# Rnf6 Protein Rnf6 in Rattus norvegicus

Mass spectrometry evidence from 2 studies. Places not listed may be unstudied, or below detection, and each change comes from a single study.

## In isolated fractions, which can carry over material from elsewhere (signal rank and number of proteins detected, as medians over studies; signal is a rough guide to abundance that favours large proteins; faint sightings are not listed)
- L6 myoblasts, membranes [rank 1700 of 6200 (1 study)]

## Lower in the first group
- membrane-enriched fraction of rat L6 myoblast cell line differentiated into myotubes | 3 days of differentiation vs undifferentiated myoblasts | 1.5× (n=3)
- membrane-enriched fraction of rat L6 myoblast cell line differentiated into myotubes | 7-day myotubes vs undifferentiated myoblasts | 1.5× (n=3)

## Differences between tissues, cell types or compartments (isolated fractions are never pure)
- Rattus norvegicus INS-1E cells | nucleus vs total lysate | 11× higher (n=3)